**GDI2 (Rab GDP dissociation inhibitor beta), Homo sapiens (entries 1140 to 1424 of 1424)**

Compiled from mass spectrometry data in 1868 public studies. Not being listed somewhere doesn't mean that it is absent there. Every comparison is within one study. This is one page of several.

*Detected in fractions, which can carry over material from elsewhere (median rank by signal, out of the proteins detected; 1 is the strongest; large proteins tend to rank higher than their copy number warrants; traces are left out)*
* iPSC-derived astrocytes, culture medium: no. 280 of 3100 (1 study)
* MCF7 cells, cytosol: no. 140 of 810 (1 study)
* prefrontal cortex, large extracellular vesicles: no. 160 of 1100 (1 study)
* platelets, extracellular vesicles: no. 140 of 810 (1 study)
* salivary pellicle, pellicle: no. 100 of 450 (1 study)
* kidney organoids, extracellular matrix: no. 300 of 3500 (1 study)
* BLaER1 cells, chromatin: no. 350 of 4800 (1 study)
* cancer-associated fibroblasts, culture medium: no. 320 of 4100 (1 study)
* ascites, extracellular vesicles: no. 200 of 1500 (1 study)
* MCF7 cells, nucleus: no. 160 of 980 (1 study)
* breast cancer bone metastatic cells, Dact1 condensates: no. 180 of 1100 (1 study)
* bronchial epithelial cells, apical secretome: no. 120 of 500 (1 study)
* SU-DHL-5 cells, chromatin: no. 310 of 3400 (1 study)
* K562 cells, extracellular vesicles: no. 230 of 1700 (2 studies, 140 to 320)
* Ewing sarcoma xenograft tumors, plasma membrane (Homo sapiens with Mus musculus): no. 240 of 1800 (1 study)
* carotid atherosclerotic plaque, extracellular vesicles: no. 180 of 980 (2 studies, 170 to 180)
* brain microvascular endothelial cells, extracellular vesicles (Homo sapiens with Escherichia coli): no. 190 of 1200 (1 study)
* colorectal cancer organoids, culture medium: no. 340 of 3700 (1 study)
* aorta, anion exchange late peak: no. 190 of 1200 (1 study)
* HepaRG cells, culture medium: no. 140 of 640 (1 study)
* prostate cancer cells, culture medium: no. 340 of 3600 (2 studies, 180 to 500)
* liver, S9 fraction: no. 170 of 850 (1 study)
* bone marrow mesenchymal stem cells, culture medium: no. 160 of 760 (2 studies, 150 to 160)
* HEK293T cells, extracellular vesicles: no. 280 of 2300 (4 studies, 130 to 390)
* SK-N-BE(2)-C cells, plasma membrane: no. 410 of 4900 (1 study)
* aortic valve, extracellular vesicles: no. 180 of 900 (1 study)
* NCI-H2081 cells, culture medium: no. 220 of 1400 (1 study)
* primary hepatocytes, culture medium: no. 180 of 870 (1 study)
* A549 cells, late endosomes (Homo sapiens with Influenza A virus): no. 510 of 7200 (1 study)
* NB-19 cells, culture medium: no. 160 of 750 (1 study)
* brain microvascular endothelial cells, extracellular vesicles: no. 240 of 1500 (3 studies, 130 to 420)
* Kelly cells, culture medium: no. 160 of 690 (1 study)
* virions (Human betaherpesvirus 5 with Homo sapiens): no. 290 of 2300 (2 studies, 110 to 480)
* IMR-5 cells, plasma membrane: no. 410 of 4500 (1 study)
* HCC4011 cells, culture medium: no. 180 of 850 (1 study)
* Jurkat cells, SMA-resistant membranes: no. 240 of 1500 (1 study)
* cardiac progenitor cells, extracellular vesicles: no. 200 of 960 (2 studies, 160 to 230)
* K562 cells, lysosomal insoluble fraction: no. 390 of 3600 (1 study)
* aorta, whole extract: no. 230 of 1200 (1 study)
* HepG2 cells, mitochondria: no. 270 of 1700 (1 study)
* hippocampus, RIPA buffer extract: no. 430 of 4200 (1 study)
* retinal pigment epithelium, mitochondria-enriched fraction: no. 430 of 4100 (1 study)
* pancreatic cancer cell lines, cell surface: no. 400 of 3600 (1 study)
* BxPC-3 cells, culture medium: no. 340 of 2600 (1 study)
* HCC4018 cells, culture medium: no. 260 of 1500 (1 study)
* iPSC-derived cardiomyocytes, culture medium: no. 260 of 1500 (1 study)
* K562 cells, lysosomes: no. 410 of 3700 (1 study)
* HD-MB03 cells, nucleus: no. 320 of 2200 (1 study)
* SK-OV-3 cells, extracellular vesicles: no. 240 of 1200 (1 study)
* cerebral organoids, extracellular vesicles: no. 250 of 1300 (1 study)
* HBEC34-KT cells, culture medium: no. 260 of 1400 (1 study)
* saliva, extracellular vesicles: no. 240 of 1100 (1 study)
* NGP cells, plasma membrane: no. 530 of 5500 (1 study)
* urine, extracellular vesicles: no. 290 of 1600 (8 studies, middle half 160 to 450)
* cingulate gyrus, sarkosyl-insoluble fraction: no. 250 of 1100 (1 study)
* bone marrow, extracellular vesicles: no. 230 of 950 (1 study)
* brain, sarkosyl-insoluble fraction: no. 370 of 2500 (1 study)
* liver, low-speed pellet: no. 450 of 3600 (1 study)
* aorta, anion exchange early peak: no. 260 of 1200 (1 study)
* U2OS cells, mitochondria-enriched membranes: no. 480 of 3900 (1 study)
* frontal cortex, aggregate-depleted supernatant: no. 310 of 1500 (1 study)
* HEK293T cells, microsomes: no. 640 of 6400 (1 study)
* U2OS cells, mitochondrial membranes: no. 490 of 3600 (1 study)
* MRC-5 cells, extracellular vesicles: no. 240 of 860 (2 studies, 220 to 270)
* MT-2 cells, culture medium (Homo sapiens with human T-lymphotropic virus 1): no. 240 of 830 (1 study)
* HUVEC, extracellular matrix deposit: no. 340 of 1700 (1 study)
* wound fluid, peptide fraction (<30 kDa filtrate): no. 240 of 840 (1 study)
* SH-SY5Y cells, plasma membrane: no. 570 of 4600 (1 study)
* umbilical vein endothelial cells, mitochondria (Homo sapiens with Acinetobacter baumannii): no. 430 of 2600 (1 study)
* fibroblasts, mitochondria-enriched membranes: no. 480 of 3100 (1 study)
* glomerulus, cellular fraction: no. 420 of 2300 (1 study)
* NCCIT cells, membranes: no. 510 of 3400 (1 study)
* frontal cortex, high-speed pellet: no. 290 of 1100 (1 study)
* umbilical vein endothelial cells, mitochondria: no. 480 of 2900 (1 study)
* blood plasma, depleted of abundant proteins: no. 320 of 1300 (6 studies, 110 to 760)
* HCT116 cells, nucleus: no. 480 of 2900 (2 studies, 440 to 530)
* HEK293 cells, nucleoplasm: no. 560 of 3700 (2 studies, 500 to 600)
* cerebral cortex, insoluble fraction: no. 320 of 1200 (1 study)
* HEK293 cells, nucleus: no. 330 of 1200 (1 study)
* liver, microsomes: no. 590 of 3800 (1 study)
* liver, RIPA-soluble fraction: no. 450 of 2200 (1 study)
* blood serum, depleted of abundant proteins: no. 310 of 1100 (1 study)
* neuroblastoma xenograft, plasma membrane: no. 630 of 4300 (1 study)
* A549 cells, early endosomes (Homo sapiens with Influenza A virus): no. 830 of 7400 (1 study)
* AGS cells, extracellular vesicles (Homo sapiens with Helicobacter pylori): no. 390 of 1600 (1 study)
* AGS cells, extracellular vesicles: no. 370 of 1400 (1 study)
* angular gyrus, sarkosyl-insoluble fraction: no. 870 of 7500 (1 study)
* RL95-2 cells, extracellular vesicles: no. 380 of 1400 (1 study)
* AMO-1 cells, cell surface: no. 540 of 2800 (2 studies, 170 to 900)
* middle frontal gyrus, membranes: no. 420 of 1700 (1 study)
* induced pluripotent stem cells, mitochondria-enriched membranes: no. 600 of 3300 (1 study)
* PLB-985 cells, extracellular vesicles (Homo sapiens with Aspergillus fumigatus): no. 410 of 1500 (1 study)
* PLB-985 cells, extracellular vesicles: no. 420 of 1500 (1 study)
* RT4 cells, amyloid fraction: no. 390 of 1300 (1 study)
* breast adipose tissue, extracellular vesicles: no. 520 of 2300 (1 study)
* pancreatic cancer cell lines, nucleus: no. 590 of 2800 (1 study)
* SK-N-AS cells, plasma membrane: no. 760 of 4400 (1 study)
* HCT116 cells, membranes: no. 640 of 3100 (2 studies, 640 to 650)
* metastatic melanoma tissue, extracellular vesicles: no. 910 of 6000 (1 study)
* substantia nigra, neuromelanin granules: no. 510 of 1800 (1 study)
* MM.1S cells, cell surface: no. 650 of 2900 (1 study)
* HEK293T cells, lysosomes: no. 640 of 2700 (1 study)
* Jurkat cells, nucleus: no. 540 of 1900 (1 study)
* AC16 cells, extracellular vesicles: no. 580 of 2000 (1 study)
* plasma cells, cell surface: no. 770 of 3500 (1 study)
* MDA-MB-231 cells, membranes: no. 860 of 4300 (1 study)
* HEK293F cells, sucrose cushion pellet: no. 590 of 2000 (1 study)
* fibroblasts, organelles (Homo sapiens with Murine respirovirus): no. 1100 of 6700 (1 study)
* HEK293 cells, mitochondria: no. 750 of 3100 (6 studies, 230 to 1700)
* iPSC-derived cortical neurons, insoluble fraction: no. 800 of 3200 (1 study)
* K562 cells, mitochondria insoluble fraction: no. 730 of 2700 (1 study)
* HEK293T cells, mitochondria: no. 760 of 2800 (1 study)
* fibroblasts, organelles: no. 1200 of 6700 (1 study)
* virions (Zaire ebolavirus with Homo sapiens): no. 880 of 3300 (1 study)
* RPE1 cells, chromatin: no. 1100 of 4600 (1 study)
* K562 cells, mitochondria: no. 890 of 3100 (1 study)
* PC-3 cells, membranes: no. 1100 of 4600 (1 study)
* HEK293F cells, microsomes: no. 1000 of 3500 (1 study)
* iPSC-derived cardiac fibroblast matrix, decellularized extracellular matrix: no. 1300 of 5700 (1 study)
* glioblastoma cells, mitochondria-associated membranes: no. 1500 of 7500 (1 study)
* HEK293F cells, nucleus: no. 1400 of 5100 (1 study)

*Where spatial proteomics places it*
* cytosol: U2OS cells, NCI-H1568 cells, NCI-H727 cells, HFFF2 cells, SGBS adipocytes, SGBS preadipocytes, THP-1 cells, HaCaT cells, iPSC-CMs, CFBE41o- cells, A549 cells
* cytoplasm: MRC-5 cells, fibroblasts, liver, HCT116 cells

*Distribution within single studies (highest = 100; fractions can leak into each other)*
* haematopoietic and lymphoid cancer cell lines 100, thyroid cancer cells 87, breast cancer cell lines 80, kidney cancer cell lines 77, down to upper aerodigestive tract cancer cell lines 34
* HCC1187 cells 100, HCC70 cells 82, SK-BR-3 cells 77, MCF7 cells 74, down to HCC1569 cells 49
* MDA-MB-157 cells 100, HCC38 cells 81, HCC1143 cells 72, T47D cells 70, down to BT-20 cells 48
* HCC2157 cells 100, SUM185PE cells 91, MDA-MB-231 cells 68, BT-549 cells 63, down to HCC1937 cells 52
* RS4;11 cells 100, Kasumi-1 cells 90, EOL-1 cells 83, MV4-11 cells 81, down to HL-60 cells 22
* MDA-MB-453 cells extracellular vesicles 100, MDA-MB-231 cells extracellular vesicles 99, MCF7 cells extracellular vesicles 71, ZR-75 cells extracellular vesicles 39
* COR-L24 cells 100, TT cells 66, SU.86.86 cells 22, KYSE-270 cells 17
* SK-BR-3 cells membranes 100, Caco-2 cells membranes 73, PNT2 cells membranes 37
* fractions of trophectoderm stem cells: extracellular vesicles 100, whole 38
* U2OS cells 100, RPE1 cells 91, HEK293T cells 63, HCT116 cells 53
* SNU-387 cells 100, HuH-6 cells 100, PLC/PRF/5 cells 99, HuH-1 cells 75, down to PH5CH hepatocytes 48
* SW1990 cells 100, Panc 10.05 cells 83, AsPC-1 cells 83, HPAC cells 67, down to PANC-1 cells 25
* Huh-6 cells 100, SNU-387 cells 99, PLC/PRF/5 cells 99, HuH-1 cells 75, down to PH5CH-LTm cells 41
* SK-OV-3 cells 100, OVSAHO cells 90, CaOV3 cells 85, ES-2 cells 77, down to JHOC-5 cells 41
* red blood cells 100, reticulocytes 69, bone marrow reticulocytes 40
* fractions of neural stem cells: cytosol 100, whole 98, nucleus 39
* fractions of DiFi cells: extracellular vesicles 100, heavy extracellular vesicles 28, non-vesicular fraction 8
* K562 cells 100, MOLM-16 cells 77, NOMO-1 cells 46
* fractions of MDA-MB-231 cells: large extracellular vesicles 100, motile vesicles 63, blebbisomes 50, small extracellular vesicles 37

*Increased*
* 7 days storage vs immediate processing, citrate tube — large extracellular vesicles isolated from blood plasma of healthy adults — 2.6× (n=3)
* COVID-19 patients vs healthy controls — high-abundance-protein-depleted serum from adult humans — 1.3× (n=7)
* SARS-CoV-2 infection (24 h) vs mock — human Calu-3 cells — 2.1× (n=3)
* hESC-macrophage engraftment vs no macrophages, day 3 — engineered cardiac microtissues from human embryonic stem cell-derived cardiomyocytes and fibroblasts — 1.6× (n=7)
* day 43 vs day 0 of differentiation — human cerebral organoids derived from stem cells — 1.6× (n=4)
* day 70 vs day 0 of differentiation — human cerebral organoids derived from stem cells — 1.9× (n=4)
* day 120 vs day 0 of differentiation — human cerebral organoids derived from stem cells — 1.8× (n=4)
* 0.1% blood spike-in vs no blood — cerebrospinal fluid from human donors — 22× (n=4)
* subarachnoid hemorrhage vs control — cerebrospinal fluid from human patients — 1.9× (n=4)
* P2 + P5 peptides vs untreated — secreted proteins in serum-free culture supernatant of primary human dermal fibroblasts — quantified only in P2+P5 peptides (n=3)
* ADAM12S overexpression vs ZsGreen control — human H1688 small cell lung cancer cells stably expressing ZsGreen — 1.5× (n=3)
* TSPAN2 overexpression vs CD63 overexpression — extracellular vesicles from human HEK-293T cells — 2.3× (n=3)
* MG132 vs DMSO in cysteine-free medium — human HEK293T cells — 1.9× (n=4)
* LYSET knockout vs wild type — lysosomes purified from human HEK293T cells — 1.5× (n=3)
* day 7 vs day 0 of differentiation — human imBMEP-A immortalized bone marrow erythroid progenitor cells — 1.6× (n=8)
* day 7 of neuronal differentiation vs undifferentiated iPSCs — human KOLF2.1J iPSCs differentiated into neurons in culture — 1.7× (n=5)
* day 10 of neuronal differentiation vs undifferentiated iPSCs — human KOLF2.1J iPSCs differentiated into neurons in culture — 2.2× (n=5)
* day 14 of neuronal differentiation vs undifferentiated iPSCs — human KOLF2.1J iPSCs differentiated into neurons in culture — 2.2× (n=5)
* day 21 of neuronal differentiation vs undifferentiated iPSCs — human KOLF2.1J iPSCs differentiated into neurons in culture — 2.1× (n=5)
* day 28 of neuronal differentiation vs undifferentiated iPSCs — human KOLF2.1J iPSCs differentiated into neurons in culture — 2.1× (n=5)
* ATP6V1E1 knockdown vs non-targeting control — lysosomes isolated by Lyso-IP from human K562 CRISPRi cells (total lysosomal extract) — 2.3× (n=3)
* day 34 vs day 22 of differentiation — kidney organoids differentiated from human induced pluripotent stem cells — 1.7× (n=3)
* day 15 of differentiation vs day 0, wild type — human LUHMES cells differentiated towards neurons in culture — 1.9× (n=3)
* 100 nM crenolanib vs DMSO control — extracellular vesicles secreted by human MOLM-14 acute myeloid leukemia cells — 1.5× (n=3)
* 10 nM crenolanib plus 50 nM HPI-1 vs DMSO control — extracellular vesicles secreted by human MOLM-14 acute myeloid leukemia cells — 1.4× (n=3)
* 3D neurosphere culture vs 2D monolayer culture — iPSC-derived neural stem cells from human donors — 1.5× (n=5)
* STAU1 knockdown vs control — human RD embryonal rhabdomyosarcoma cells — 1.8× (n=3)
* 7 days after wounding vs 1 day after wounding — full-thickness skin biopsies from leg wounds of healthy older adults — 1.3× (n=14)
* IFN-γ (24 h) vs untreated control at 24 h — human U-2 OS osteosarcoma cells — 1.6× (n=3)
* endometrial cancer vs symptomatic controls without cancer — voided urine of symptomatic post-menopausal women — 1.7× (n=49)
* reconditioning with whole blood vs decellularized — tissue-engineered human veins — 1.5× (n=15)

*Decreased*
* term vs second trimester gestation — extracellular vesicles isolated from human amniotic fluid — 2.2× (n=6)
* HIV-1 and SARS-CoV-2 co-infection vs mock — primary human brain astrocytes cultured from healthy cortical tissue — 1.4× (n=3)
* EBV infection (7 days) vs uninfected — primary B cells isolated from human peripheral blood and cultured — 1.5× (n=3)
* EBV infection (14 days) vs uninfected — primary B cells isolated from human peripheral blood and cultured — 1.6× (n=3)
* EBV infection (28 days) vs uninfected — primary B cells isolated from human peripheral blood and cultured — 1.8× (n=3)
* bone marrow (immature) reticulocytes vs circulating reticulocytes — human bone marrow reticulocytes vs human circulating reticulocytes isolated from peripheral blood — 1.8× (n=4)
* 30 days of differentiation vs undifferentiated stem cells — human neocortex-derived neuroepithelial stem cell cultures — 2× (n=3)
* 60 days of differentiation vs undifferentiated stem cells — human neocortex-derived neuroepithelial stem cell cultures — 2.1× (n=3)
* 90 days of differentiation vs undifferentiated stem cells — human neocortex-derived neuroepithelial stem cell cultures — 2× (n=3)
* 120 days of differentiation vs undifferentiated stem cells — human neocortex-derived neuroepithelial stem cell cultures — 1.7× (n=2)
* cPDS vs untreated — human HEK293T cells — 1.7× (n=5)
* MG132 (from 2 h after infection) vs no MG132, in vaccinia virus infection at 12 h — human HFFF-TERT fibroblasts — 1.3× (n=3)
* 50 µM mitragynine (24 h) vs DMSO vehicle — human HT-29 colorectal adenocarcinoma cells — 1.5× (n=5)
* JC polyomavirus infection (day 14) vs mock infection — small extracellular vesicles from the supernatant of human iPSC-derived astrocytes — 1.7× (n=4)
* day 60 vs day 5 of maturation, cTnC D65A mutant — human iPSC-derived cardiomyocytes — 1.7× (n=3)
* day 7 of differentiation vs day 0 iPSCs — human Ff-I01 iPSCs differentiated into hepatocyte-like cells in 2D culture — 2.9× (n=3)
* day 9 of differentiation vs day 0 iPSCs — human Ff-I01 iPSCs differentiated into hepatocyte-like cells in 2D culture — 2.4× (n=3)
* day 11 of differentiation vs day 0 iPSCs — human Ff-I01 iPSCs differentiated into hepatocyte-like cells in 2D culture — 2.8× (n=3)
* day 13 of differentiation vs day 0 iPSCs — human Ff-I01 iPSCs differentiated into hepatocyte-like cells in 2D culture — 2.6× (n=3); this study has 2 more such comparisons
* differentiation day 3 (72 h) vs proliferating myoblasts (day -1) — immortalized human KM155C25 skeletal muscle satellite cells — 1.6× (n=3)
* differentiation day 4 (96 h) vs proliferating myoblasts (day -1) — immortalized human KM155C25 skeletal muscle satellite cells — 1.7× (n=3)
* hepatocellular carcinoma tumor vs adjacent non-tumorous liver — immune cell-depleted cell pellets (tumor, hepatocyte and stromal cells) from liver tissue of patients with hepatocellular carcinoma — 1.6× (n=29)
* PLXNB2 siRNA knockdown vs control siRNA, both as clusters — human MDA-MB-231 breast cancer cells — 1.5× (n=3)
* 5 uM brequinar (24 h) vs DMSO — human PaTu-8902 pancreatic cancer cells — 1.6× (n=3)
* 500 nM brequinar (7 days) vs DMSO — human PaTu-8902 pancreatic cancer cells — 1.9× (n=3)
* 5 uM brequinar (7 days) vs DMSO — human PaTu-8902 pancreatic cancer cells — 1.8× (n=3)
* day 18 vs day 0 of neuronal induction, 3D culture — human ReNcell neural stem cells differentiated into neurons — 1.4× (n=2)
* retinoic acid in 10% FBS for 6 days vs undifferentiated — human SH-SY5Y neuroblastoma cells — 1.6× (n=3)
* oxaliplatin vs untreated, both with scramble siRNA — human SW620 colorectal cancer cells — 1.6× (n=3)
* TNF plus cycloheximide (24 h) vs before treatment — culture supernatant of human THP-1 cells — 2× (n=4)
* H2O2 (60 min) vs untreated — chromatin fraction of human U2OS cells — 1.6× (n=4)
* TA shRNA knockdown vs no knockdown, both with doxycycline for 9 days — human WaGa Merkel cell carcinoma cells — 1.5× (n=3)
* TA shRNA knockdown vs wild type (10 days) — human WaGa Merkel cell carcinoma cells — 1.5× (n=3)

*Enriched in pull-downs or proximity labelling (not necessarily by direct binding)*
* FLAG-AK2 pull-down vs empty vector pull-down, both SDA crosslinked in cells — anti-FLAG pull-downs from human 293 cells transfected with FLAG-AK2 vs anti-FLAG pull-downs from human 293 cells transfected with empty vector — 2.4× (n=3)
* FLAG-RSK3 pull-down vs empty FLAG vector pull-down — anti-FLAG pull-downs from human 293GP cells — quantified only in FLAG-RSK3 (n=3)
* TRIM25-R54P vs no TRIM25 (knockout), 32 h after Sindbis virus infection — TRIM25 co-immunoprecipitations from TRIM25-knockout human 293T cells with doxycycline-inducible TRIM25 — 4.2× (n=3)
* CD9-TurboID vs cytosolic TurboID, 60 min biotin — streptavidin pull-downs of biotinylated proteins from CD9-knockout human A549 lung epithelial cells — 5.1× (n=3)
* CLN3-HA pull-down under starvation vs control pull-down — anti-HA immunoprecipitates from human ARPE19 cells with doxycycline-inducible CLN3-HA — 2.9× (n=3)
* biotin-labelled surface pull-down vs no-biotin control — surface-biotinylated proteins from immortalized human astrocyte cell line — quantified only in Astro biotin (n=3)
* PIH1D1 BioID vs EGFP BioID, with FBS — streptavidin pull-downs of BioID-labelled proteins from human Flp-In T-REx 293 cells — 2.6× (n=3)
* BirA-ADAR1 p110 EAA mutant vs BirA-GFP, untreated — BioID proximity-labeling pull-downs from human Flp-In T-REx 293 cells — quantified only in p110 EAA untreated (n=3)
* HUWE1 pull-down vs IgG control, parental cells — immunoprecipitates from parental human HCT116 cells — quantified only in Parental HUWE1 IP (n=3)
* HUWE1 pull-down vs IgG control, HUWE1-WT cells — immunoprecipitates from human HCT116 cells with the wild-type HUWE1 cysteine re-introduced at the endogenous locus — quantified only in WT HUWE1 IP (n=3)
* PP1alpha pull-down vs GFP alone — Strep-Tactin pull-downs from human HEK293 Flp-In T-REx cells stably expressing Strep-HA tagged bait proteins — 5× (n=3)
* alkyne probe ABP816 pull-down vs DMSO — streptavidin pull-downs of probe-labelled HEK293 cell lysate — quantified only in Probe ABP816 (n=3)
* alkyne probe ABP865 pull-down vs DMSO — streptavidin pull-downs of probe-labelled HEK293 cell lysate — quantified only in Probe ABP865 (n=3)
* ubiquitin pull-down vs empty beads — Strep-Tactin pull-downs from human HEK293T cell lysate — 5.8× (n=3)
* APEX2-SEC12 vs APEX2 alone, in parental cells — human 293T cells expressing APEX2 alone or APEX2-tagged ER exit site components — quantified only in PAR SEC12 (n=4)
* APEX2-SEC13 vs APEX2 alone, in parental cells — human 293T cells expressing APEX2 alone or APEX2-tagged ER exit site components — quantified only in PAR SEC13 (n=4)
* APEX2-SEC12 vs APEX2 alone, in TECPR2 mutant cells — human 293T cells expressing APEX2 alone or APEX2-tagged ER exit site components — quantified only in MUT SEC12 (n=4)
* APEX2-SEC13 vs APEX2 alone, in TECPR2 mutant cells — human 293T cells expressing APEX2 alone or APEX2-tagged ER exit site components — quantified only in MUT SEC13 (n=4); this study has 4 more such comparisons
* NUDT5-3xFlag pull-down vs untagged control pull-down — anti-FLAG pull-downs from human HEK293T cells — 2.5× (n=3, technical repeats)
* NUDT5 Y74F-3xFlag pull-down vs untagged control pull-down — anti-FLAG pull-downs from human HEK293T cells — 2.6× (n=3, technical repeats)
* Kv1.3-TurboID fusion pull-down vs non-TurboID control pull-down — streptavidin pull-downs of biotinylated proteins from human Jurkat T cells — 3× (n=3)
* probe-labelled vs no-probe control, in normal tumor-adjacent tissue — normal tumor-adjacent lung tissue of non-small cell lung cancer patients — 2.4× (n=10)
* probe-labelled vs no-probe control, in tumor tissue — lung tumor tissue of non-small cell lung cancer patients — 2.5× (n=10)
* APEX2-CCNF biotinylation with biotin-phenol vs without biotin-phenol — streptavidin pull-downs from human SH-SY5Y cells stably expressing myc-APEX2-CCNF — 2.6× (n=3)
* probe PP-2 vs parent compound without probe — biotin-neutravidin enrichments of photo-crosslinked, clicked proteins from human SJSA-1 osteosarcoma cells — 2.2× (n=4)
* biotin-labelled surface pull-down vs no-biotin control — surface-biotinylated proteins from human U-87 MG glioblastoma cells — quantified only in U87 biotin (n=3)
* ZNF436-TurboID pull-down vs GFP control pull-down, both with biotin — streptavidin pull-downs from human embryonic stem cell-derived ventricular cardiomyocytes — 5.6× (n=2)

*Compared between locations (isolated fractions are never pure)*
* late vs early endosomes, infected without amphotericin B — Homo sapiens A549 cells — 2.1× higher (n=3)
* adipocyte-fraction EVs vs stromal vascular fraction EVs — Homo sapiens extracellular vesicles — 2.7× lower (n=11)
* EV-rich SEC fraction vs bulk protein SEC fraction — Homo sapiens ascites — 40× higher (n=12)
* density fraction 4 (endo-lysosomal-enriched EVs) vs fraction 1 (plasma membrane-enriched EVs) — extracellular vesicles isolated by density gradient from postmortem brain tissue of individuals with Alzheimer's disease — 2.2× lower (n=8)
* density fraction 8 vs fraction 1 — extracellular vesicles isolated by density gradient from postmortem brain tissue of individuals with Alzheimer's disease — 3.7× lower (n=5)
* P1 subpopulation vs unfractionated bulk sEVs — Homo sapiens cardiac progenitor cells extracellular vesicles — 2.3× higher (n=4)
* P1 vs P2 subpopulation — small extracellular vesicles from human cardiac progenitor cell cultures, SEC-separated — 3.8× higher (n=4)
* nucleus vs cytosol, resting cells — Homo sapiens CD4+ T cells — 5.7× lower (n=3)
* membrane/organelle fraction vs cytosol, resting cells — Homo sapiens CD4+ T cells — 4× lower (n=3)
* CD8+ T cells vs B cells — Homo sapiens — 2.3× lower (n=4)
* isolated cerebral vessels vs bulk cortical tissue — cortical brain tissue of healthy adult humans — 2.7× lower (n=4)
* nucleus vs cytoplasm in mock-infected cells — Homo sapiens cultured cells — 5.6× lower (n=4)
* dermal interstitial fluid vs blood plasma — Homo sapiens — 10× higher (n=5)
* exomeres vs extracellular vesicle pellet, 2D culture — conditioned medium of human DiFi colorectal cancer cells — 2.1× higher (n=3)
* supermeres vs extracellular vesicle pellet, 2D culture — conditioned medium of human DiFi colorectal cancer cells — 4.9× higher (n=3)
* supermeres vs extracellular vesicle pellet, 3D culture — conditioned medium of human DiFi colorectal cancer cells — 2.9× higher (n=3)
* non-vesicular fraction vs small EVs — conditioned medium of human DiFi colorectal cancer cells grown in a 3D hollow-fiber bioreactor — 20× lower (n=4)
* fibroblasts vs embryonic stem cells — Homo sapiens — 2.1× lower (n=3)
* nuclear vs cytoplasmic fraction, mock-infected — Homo sapiens foreskin fibroblasts — 13× lower (n=3)
* HBMEC/ciB vs hCMEC/D3 plasma membrane — Homo sapiens plasma membrane — 1.8× higher (n=3)
* nuclear fraction vs cytoplasmic fraction — Homo sapiens HEK293F cells — 9.3× lower (n=4)
* Huh-7 Lunet hepatoma cells vs HEK293 cells — Homo sapiens — 1.6× higher (n=4)
* hiPS cells vs HEK293 cells, both carrying inducible KRAB-dCas9 — Homo sapiens — 2.5× higher (n=3)
* neurites vs somata, wild-type ZNF804A — Homo sapiens iPSC-derived cortical neurons — 2.1× higher (n=5)
* KURAMOCHI vs NIHOVCAR3 cells — Homo sapiens — 1.8× higher (n=6)
* MoVes vs small EVs — extracellular vesicles from human MDA-MB-231 breast cancer cells — 1.8× higher (n=3)
* monocytes vs CD8+ T cells — Homo sapiens — 1.8× higher (n=4)
* nucleus vs whole cell input — human neural stem cells — 2.3× lower (n=4)
* nucleus vs cytosol — human neural stem cells — 2.5× lower (n=4)
* stroma vs tumor epithelium — Homo sapiens — 1.8× higher (n=15)
* PC3 vs 22RV1 cells, both vehicle controls in full medium — Homo sapiens — 1.8× higher (n=2)
* large EVs vs small EVs, both from non-demented controls — Homo sapiens prefrontal cortex — 4.8× higher (n=3, technical repeats)
* red blood cells vs dermal interstitial fluid — Homo sapiens — 4.1× higher (n=5)
* RKO cells vs iPSCs — Homo sapiens — 1.3× lower (n=3)
* small extracellular vesicles vs cell lysate — human SW480 colorectal cancer cells — 2.1× higher (n=3)
* large extracellular vesicles vs cell lysate — human SW480 colorectal cancer cells — 2.8× higher (n=3)
* small extracellular vesicles vs cell lysate — human SW620 colorectal cancer cells — 3.3× higher (n=3)
* large extracellular vesicles vs cell lysate — human SW620 colorectal cancer cells — 3.7× higher (n=3)
* extruded nanovesicles vs whole cell lysate — Homo sapiens trophectoderm stem cells — 9.4× lower (n=5)
* extracellular vesicles vs whole cell lysate — Homo sapiens trophectoderm stem cells — 2.8× higher (n=6)
* white matter vs cortex in control brain — laser-microdissected formalin-fixed post-mortem human brain tissue — 2.4× higher (n=3)

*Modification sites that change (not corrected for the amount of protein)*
* K142 ubiquitylation (GlyGly on lysine) (P50395): atrial fibrillation vs sinus rhythm — left atrial appendage tissue of patients undergoing cardiac valve surgery — 2× lower (n=3)
* K288 acetylation (P50395): HDAC3 knockout with catalytically inactive HDAC3 vs wild type — human HAP1 cells — 1.3× lower (n=3)
* K293 acetylation (P50395): HDAC3 knockout with catalytically inactive HDAC3 vs wild type — human HAP1 cells — 1.4× lower (n=3)
* K360 ubiquitylation (GlyGly on lysine) (P50395): atrial fibrillation vs sinus rhythm — left atrial appendage tissue of patients undergoing cardiac valve surgery — 2.5× lower (n=3)
* K418 acetylation (P50395): HDAC3 knockout with catalytically inactive HDAC3 vs wild type — human HAP1 cells — 1.6× lower (n=3)
* K54 acetylation (P50395): HDAC3 knockout with catalytically inactive HDAC3 vs wild type — human HAP1 cells — 1.3× lower (n=3)
* S61 phosphorylation (P50395): 500 nM HSND80 (24 h) vs DMSO — human MDA-MB-231 breast cancer cells — 1.7× lower (n=4)
* S61 phosphorylation (P50395): cisplatin for 24 h vs untreated, V5-CT45 cells — human OVCAR5 ovarian cancer cells — 2.4× lower (n=4)
* S61 phosphorylation (P50395): okadaic acid vs untreated — human retinal pigment epithelial cells — 1.4× lower (n=3)
* Y203 tyrosine phosphorylation (P50395): 3-IB-PP1 (120 min) vs DMSO — human TMD8 B-cell lymphoma cells expressing analog-sensitive CSK-T266G — 1.9× higher (n=2)
* Y203 phosphotyrosine (P50395): ETC-159 (56 h) vs vehicle — orthotopic xenograft tumours of human HPAF-II pancreatic cancer cells in NSG mice — 1.6× higher (n=5)